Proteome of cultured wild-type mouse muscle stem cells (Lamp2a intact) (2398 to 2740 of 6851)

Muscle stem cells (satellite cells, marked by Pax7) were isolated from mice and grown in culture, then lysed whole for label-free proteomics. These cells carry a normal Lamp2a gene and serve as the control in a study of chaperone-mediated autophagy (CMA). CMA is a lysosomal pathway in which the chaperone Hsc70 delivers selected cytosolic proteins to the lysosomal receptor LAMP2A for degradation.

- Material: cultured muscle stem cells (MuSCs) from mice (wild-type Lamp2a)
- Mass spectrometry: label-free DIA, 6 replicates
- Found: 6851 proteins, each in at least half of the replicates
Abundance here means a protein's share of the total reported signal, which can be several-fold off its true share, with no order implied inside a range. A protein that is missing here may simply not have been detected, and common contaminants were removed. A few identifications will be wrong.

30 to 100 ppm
Gene name	Name
Abcc1	Multidrug resistance-associated protein 1
Acadsb	Short/branched chain specific acyl-CoA dehydrogenase, mitochondrial
Acsl3	Fatty acid CoA ligase Acsl3
Actr10	Actin-related protein 10
Ado	2-aminoethanethiol dioxygenase
Adprs	ADP-ribosylhydrolase ARH3
Agps	Alkyldihydroxyacetonephosphate synthase, peroxisomal
Akap1	A-kinase anchor protein 1, mitochondrial
Akap8	A-kinase anchor protein 8
Akt1	RAC-alpha serine/threonine-protein kinase
Aldh1l2	Mitochondrial 10-formyltetrahydrofolate dehydrogenase
Alg9	Alpha-1,2-mannosyltransferase ALG9
Amdhd2	N-acetylglucosamine-6-phosphate deacetylase
Anapc2	Anaphase-promoting complex subunit 2
Ap3m1	AP-3 complex subunit mu-1
Arf6	ADP-ribosylation factor 6
Arfgap1	ADP-ribosylation factor GTPase-activating protein 1
Arfgap3	ADP-ribosylation factor GTPase-activating protein 3
Arfgef2	Brefeldin A-inhibited guanine nucleotide-exchange protein 2
Arhgef40	Rho guanine nucleotide exchange factor 40
Arih2	E3 ubiquitin-protein ligase ARIH2
Armcx1	Armadillo repeat-containing X-linked protein 1
Arpc1a	Actin-related protein 2/3 complex subunit 1A
Atad3a	ATPase family AAA domain-containing protein 3A
Atg3	Ubiquitin-like-conjugating enzyme ATG3
Atp6v1c1	V-type proton ATPase subunit C 1
Bag2	BAG family molecular chaperone regulator 2
Bcas2	Pre-mRNA-splicing factor SPF27
Bcl7c	B-cell CLL/lymphoma 7 protein family member C
Bud23	18S rRNA (guanine-N(7))-methyltransferase
Camk2g	Calcium/calmodulin-dependent protein kinase type II subunit gamma
Capn7	Calpain-7
Casp8	Caspase-8
Cbr1	Carbonyl reductase [NADPH] 1
Ccdc124	Coiled-coil domain-containing protein 124
Ccdc22	Coiled-coil domain-containing protein 22
Ccs	Copper chaperone for superoxide dismutase
Cd109	CD109 antigen
Cd2bp2	CD2 antigen cytoplasmic tail-binding protein 2
Cdk5	Cyclin-dependent kinase 5
Cdkn2aip	CDKN2A-interacting protein
Cemip2	Cell surface hyaluronidase
Chaf1a	Chromatin assembly factor 1 subunit A
Chchd4	Mitochondrial intermembrane space import and assembly protein 40
Chlsn	Cholesin
Chmp2a	Charged multivesicular body protein 2a
Chn1	N-chimaerin
Ckm	Creatine kinase M-type
Ckmt2	Creatine kinase S-type, mitochondrial
Cltb	Clathrin light chain B
Cmtr1	Cap-specific mRNA (nucleoside-2'-O-)-methyltransferase 1
Cnot2	CCR4-NOT transcription complex subunit 2
Col3a1	Collagen alpha-1(III) chain
Cops5	COP9 signalosome complex subunit 5
Cpt2	Carnitine O-palmitoyltransferase 2, mitochondrial
Crat	Carnitine O-acetyltransferase
Crnkl1	Crooked neck-like protein 1
Ctcf	Transcriptional repressor CTCF
Ctr9	RNA polymerase-associated protein CTR9 homolog
Ctsl	Procathepsin L
Cyb5a	Cytochrome b5
Cyth3/Cyth2/Cyth1	Cytohesin-3
D8Ertd738e	Leydig cell tumor 10 kDa protein homolog
Dab2	Disabled homolog 2
Dap	Death-associated protein 1
Ddx50	ATP-dependent RNA helicase DDX50
Ddx54	ATP-dependent RNA helicase DDX54
Ddx56	Probable ATP-dependent RNA helicase DDX56
Decr1	2,4-dienoyl-CoA reductase [(3E)-enoyl-CoA-producing], mitochondrial
Dennd4c	DENN domain-containing protein 4C
Dhx29	ATP-dependent RNA helicase DHX29
Dido1	Death-inducer obliterator 1
Dis3	Exosome complex exonuclease RRP44
Dlgap4	Disks large-associated protein 4
Dnajb6	DnaJ homolog subfamily B member 6
Dnajc10	DnaJ homolog subfamily C member 10
Dpp9	Dipeptidyl peptidase 9
Edc3	Enhancer of mRNA-decapping protein 3
Eefsec	Selenocysteine-specific elongation factor
Eif2b4	Translation initiation factor eIF2B subunit delta
Elp2	Elongator complex protein 2
Emc3	ER membrane protein complex subunit 3
Emc4	ER membrane protein complex subunit 4
Eml4	Echinoderm microtubule-associated protein-like 4
Ensa	Alpha-endosulfine
Ep300/Crebbp	Histone acetyltransferase p300
Ep400	E1A-binding protein p400
Epm2aip1	EPM2A-interacting protein 1
Ergic3	Endoplasmic reticulum-Golgi intermediate compartment protein 3
Exoc2	Exocyst complex component 2
Exosc10	Exosome complex component 10
Exosc2	Exosome complex component RRP4
Exosc9	Exosome complex component RRP45
Fam120c	Constitutive coactivator of PPAR-gamma-like protein 2
Fam50a	Protein FAM50A
Fam91a1	Protein FAM91A1
Fbxw8	F-box/WD repeat-containing protein 8
Fermt2	Fermitin family homolog 2
Fhip2a	FHF complex subunit HOOK interacting protein 2A
Fnbp1l	Formin-binding protein 1-like
Fnbp4	Formin-binding protein 4
Fsip2	Fibrous sheath-interacting protein 2
Fv4	Retrovirus-related Env polyprotein from Fv-4 locus
Gadd45gip1	Large ribosomal subunit protein mL64
Galk2	N-acetylgalactosamine kinase
Galnt2	Polypeptide N-acetylgalactosaminyltransferase 2
Gatm	Glycine amidinotransferase, mitochondrial
Gja1	Gap junction alpha-1 protein
Glrx5	Glutaredoxin-related protein 5, mitochondrial
Gmfb	Glia maturation factor beta
Gmppb	Mannose-1-phosphate guanylyltransferase catalytic subunit beta
Gnl3	Guanine nucleotide-binding protein-like 3
Gns	N-acetylglucosamine-6-sulfatase
Gorasp1	Golgi reassembly-stacking protein 1
Gpam	Glycerol-3-phosphate acyltransferase 1, mitochondrial
Gpkow	G-patch domain and KOW motifs-containing protein
Gpnmb	Transmembrane glycoprotein NMB
Gprc5a	Retinoic acid-induced protein 3
Gsk3a	Glycogen synthase kinase-3 alpha
Gstm2	Glutathione S-transferase Mu 2
Gtf2e1	General transcription factor IIE subunit 1
Hdac6	Protein deacetylase HDAC6
Hexb	Beta-hexosaminidase subunit beta
Hexim1	Protein HEXIM1
Hibch	3-hydroxyisobutyryl-CoA hydrolase, mitochondrial
Hspa13	Heat shock 70 kDa protein 13
Htatsf1	17S U2 SnRNP complex component HTATSF1
Igfbp5	Insulin-like growth factor-binding protein 5
Ipo11	Importin-11
Ipo8	Importin-8
Irf3	Interferon regulatory factor 3
Irs1	Insulin receptor substrate 1
Itga3	Integrin alpha-3
Ivns1abp	Influenza virus NS1A-binding protein homolog
Jam3	Junctional adhesion molecule C
Jmjd7	Bifunctional peptidase and (3S)-lysyl hydroxylase Jmjd7
Kdm3b	Lysine-specific demethylase 3B
Kifc1	Kinesin-like protein KIFC1
Klhdc4	Kelch domain-containing protein 4
Ksr1	Kinase suppressor of Ras 1
Lamtor3	Ragulator complex protein LAMTOR3
Letm1	Mitochondrial proton/calcium exchanger protein
Lmf1	Lipase maturation factor 1
Lrba	Lipopolysaccharide-responsive and beige-like anchor protein
Lsm6	U6 snRNA-associated Sm-like protein LSm6
Ltn1	E3 ubiquitin-protein ligase listerin
Lxn	Latexin
Maob	Amine oxidase [flavin-containing] B
Mb	Myoglobin
Mdc1	Mediator of DNA damage checkpoint protein 1
Me2	NAD-dependent malic enzyme, mitochondrial
Mecr	Enoyl-[acyl-carrier-protein] reductase, mitochondrial
Mepce	7SK snRNA methylphosphate capping enzyme
Metap2	Methionine aminopeptidase 2
Mfap1a/Mfap1b	Microfibrillar-associated protein 1A
Mios	GATOR2 complex protein MIOS
Mrc2	C-type mannose receptor 2
Mre11	Double-strand break repair protein MRE11
Mrfap1	MORF4 family-associated protein 1
Mrpl1	Large ribosomal subunit protein uL1m
Mrpl12	Large ribosomal subunit protein bL12m
Mrpl15	Large ribosomal subunit protein uL15m
Mrpl2	Large ribosomal subunit protein uL2m
Mrpl24	Large ribosomal subunit protein uL24m
Mrpl34	Large ribosomal subunit protein bL34m
Mrpl4	Large ribosomal subunit protein uL4m
Mrpl41	Large ribosomal subunit protein mL41
Mrpl50	Large ribosomal subunit protein mL50
Mrpl54	Large ribosomal subunit protein mL54
Mrpl58	Large ribosomal subunit protein mL62
Mrps16	Small ribosomal subunit protein bS16m
Mrps18a	Large ribosomal subunit protein mL66
Mrps30	Large ribosomal subunit protein mL65
Mtarc2	Mitochondrial amidoxime reducing component 2
Mtmr2	Phosphatidylinositol-3,5-bisphosphate 3-phosphatase MTMR2
Mtor	Serine/threonine-protein kinase mTOR
Mxra7	Matrix-remodeling-associated protein 7
Myod1	Myoblast determination protein 1
Mypn	Myopalladin
Naa11/Naa10	N-alpha-acetyltransferase 11
Nampt	Nicotinamide phosphoribosyltransferase
Ncbp2	Nuclear cap-binding protein subunit 2
Ndufb5	NADH dehydrogenase [ubiquinone] 1 beta subcomplex subunit 5, mitochondrial
Ndufb8	NADH dehydrogenase [ubiquinone] 1 beta subcomplex subunit 8, mitochondrial
Ndufs5	NADH dehydrogenase [ubiquinone] iron-sulfur protein 5
Nek9	Serine/threonine-protein kinase Nek9
Nfyc	Nuclear transcription factor Y subunit gamma
Nipbl	Nipped-B-like protein
Nmt2	Glycylpeptide N-tetradecanoyltransferase 2
Nob1	RNA-binding protein NOB1
Noc2l	Nucleolar complex protein 2 homolog
Npc1	NPC intracellular cholesterol transporter 1
Npnt	Nephronectin
Nsmce2	E3 SUMO-protein ligase NSE2
Nubp1	Cytosolic Fe-S cluster assembly factor NUBP1
Nucb1	Nucleobindin-1
Nup43	Nucleoporin Nup43
Ogfr	Opioid growth factor receptor
Optn	Optineurin
Osbpl2	Oxysterol-binding protein-related protein 2
Otud6b	Deubiquitinase OTUD6B
Pabir1	P2R1A-PPP2R2A-interacting phosphatase regulator 1
Pals2	Protein PALS2
Parp12	Protein mono-ADP-ribosyltransferase PARP12
Pdcd6	Programmed cell death protein 6
Pde12	2',5'-phosphodiesterase 12
Pdhx	Pyruvate dehydrogenase protein X component, mitochondrial
Pdlim4	PDZ and LIM domain protein 4
Pdzrn3	E3 ubiquitin-protein ligase PDZRN3
Pfn2	Profilin-2
Pgm3	Phosphoacetylglucosamine mutase
Phax	Phosphorylated adapter RNA export protein
Phpt1	14 kDa phosphohistidine phosphatase
Pip5k1c	Phosphatidylinositol 4-phosphate 5-kinase type-1 gamma
Pitpnm1	Membrane-associated phosphatidylinositol transfer protein 1
Plxnb2	Plexin-B2
Pold3	DNA polymerase delta subunit 3
Pole3	DNA polymerase epsilon subunit 3
Polr2h	DNA-directed RNA polymerases I, II, and III subunit RPABC3
Ppp1r10	Serine/threonine-protein phosphatase 1 regulatory subunit 10
Ppp1r12c	Protein phosphatase 1 regulatory subunit 12C
Ppp1r13l	RelA-associated inhibitor
Ppp1r2	Protein phosphatase inhibitor 2
Ppp2r5c	Serine/threonine-protein phosphatase 2A 56 kDa regulatory subunit gamma isoform
Praf2	PRA1 family protein 2
Prim2	DNA primase large subunit
Prmt3	Protein arginine N-methyltransferase 3
Prmt9	Protein arginine N-methyltransferase 9
Prrc1	Protein PRRC1
Psme3ip1	PSME3-interacting protein
Psmg1	Proteasome assembly chaperone 1
Pspc1	Paraspeckle component 1
Ptcd3	Small ribosomal subunit protein mS39
Ptk2	Focal adhesion kinase 1
Ptpn1	Tyrosine-protein phosphatase non-receptor type 1
Pum1	Pumilio homolog 1
Pum2	Pumilio homolog 2
Pus1	Pseudouridylate synthase 1 homolog
Pwp1	Periodic tryptophan protein 1 homolog
Q3U6N9	UPF0488 protein C8orf33 homolog
Qser1	Glutamine and serine-rich protein 1
Rab31	Ras-related protein Rab-31
Rab3gap1	Rab3 GTPase-activating protein catalytic subunit
Rab5c	Ras-related protein Rab-5C
Racgap1	Rac GTPase-activating protein 1
Rae1	mRNA export factor
Ralgapa1	Ral GTPase-activating protein subunit alpha-1
Rbm15	RNA-binding protein 15
Rbm34	RNA-binding protein 34
Rbm4/Rbm4b	RNA-binding protein 4
Rbm42	RNA-binding protein 42
Rbms2	RNA-binding motif, single-stranded-interacting protein 2
Rex1bd	Required for excision 1-B domain-containing protein
Rexo4	RNA exonuclease 4
Rfc3	Replication factor C subunit 3
Rfc4	Replication factor C subunit 4
Rgl3	Ral guanine nucleotide dissociation stimulator-like 3
Rlig1	RNA ligase 1
Rnf126	E3 ubiquitin-protein ligase RNF126
Rpp30	Ribonuclease P protein subunit p30
Rragc	Ras-related GTP-binding protein C
Rtf1	RNA polymerase-associated protein RTF1 homolog
Rtf2	Replication termination factor 2
Runx1	Runt-related transcription factor 1
Rwdd1	RWD domain-containing protein 1
Saal1	Protein SAAL1
Sacm1l	Phosphatidylinositol-3-phosphatase SAC1
Sap30bp	SAP30-binding protein
Sar1b	Small COPII coat GTPase SAR1B
Scaf8	SR-related and CTD-associated factor 8
Selenon	Selenoprotein N
Sema3e	Semaphorin-3E
Serf2	Small EDRK-rich factor 2
Setd2	Histone-lysine N-methyltransferase SETD2
Sh3bp4	SH3 domain-binding protein 4
Sh3pxd2b	SH3 and PX domain-containing protein 2B
Slc1a5	Neutral amino acid transporter B(0)
Slc25a10	Mitochondrial dicarboxylate carrier
Slf2	SMC5-SMC6 complex localization factor protein 2
Slfn9	Schlafen family member 9
Sltm	SAFB-like transcription modulator
Smarcad1	SWI/SNF-related matrix-associated actin-dependent regulator of chromatin subfamily A containing DEAD/H box 1
Smarcd3	SWI/SNF-related matrix-associated actin-dependent regulator of chromatin subfamily D member 3
Smc5	Structural maintenance of chromosomes protein 5
Snupn	Snurportin-1
Snx27	Sorting nexin-27
Snx4	Sorting nexin-4
Spcs3	Signal peptidase complex subunit 3
Src	Proto-oncogene tyrosine-protein kinase Src
Srek1	Splicing regulatory glutamine/lysine-rich protein 1
Srpk1	SRSF protein kinase 1
Srpk2	SRSF protein kinase 2
Strn4	Striatin-4
Supt4h1a/Supt4h1b	Transcription elongation factor SPT4-A
Supt6h	Transcription elongation factor SPT6
Sync	Syncoilin
Syne3	Nesprin-3
Tax1bp1	Tax1-binding protein 1 homolog
Tes	Testin
Tia1	Cytotoxic granule associated RNA binding protein TIA1
Timeless	Protein timeless homolog
Timm23	Mitochondrial import inner membrane translocase subunit Tim23
Timm44	Mitochondrial import inner membrane translocase subunit TIM44
Tkt	Transketolase
Tmem209	Transmembrane protein 209
Tmf1	TATA element modulatory factor
Tmsb10	Thymosin beta-10
Tollip	Toll-interacting protein
Tom1l2	TOM1-like protein 2
Tpx2	Targeting protein for Xklp2
Trappc12	Trafficking protein particle complex subunit 12
Trim63/Trim54	E3 ubiquitin-protein ligase TRIM63
Trip13	Pachytene checkpoint protein 2 homolog
Trir	Telomerase RNA component interacting RNase
Trmt2a	tRNA (uracil-5-)-methyltransferase homolog A
Trrap	Transformation/transcription domain-associated protein
Tsen15	tRNA-splicing endonuclease subunit Sen15
Tsfm	Elongation factor Ts, mitochondrial
Tspo	Translocator protein
Ube2j1	Ubiquitin-conjugating enzyme E2 J1
Ube2q1	Ubiquitin-conjugating enzyme E2 Q1
Ubxn7	UBX domain-containing protein 7
Unc45b	Protein unc-45 homolog B
Usp19	Ubiquitin carboxyl-terminal hydrolase 19
Usp8	Ubiquitin carboxyl-terminal hydrolase 8
Utp15	U3 small nucleolar RNA-associated protein 15 homolog
Utp18	U3 small nucleolar RNA-associated protein 18 homolog
Utp25	U3 small nucleolar RNA-associated protein 25 homolog
Vcam1	Vascular cell adhesion protein 1
Vps26b	Vacuolar protein sorting-associated protein 26B
Vps53	Vacuolar protein sorting-associated protein 53 homolog
Washc1	WASH complex subunit 1
Washc3	WASH complex subunit 3
Wasl	Actin nucleation-promoting factor WASL
Wdr70	WD repeat-containing protein 70
Wipi2	WD repeat domain phosphoinositide-interacting protein 2
Xrcc6	X-ray repair cross-complementing protein 6
Zc3h11a	Zinc finger CCCH domain-containing protein 11A
Zc3h14	Zinc finger CCCH domain-containing protein 14
Znf148	Zinc finger protein 148
Znf326	DBIRD complex subunit ZNF326
Znf706	Zinc finger protein 706
Znrd2	Protein ZNRD2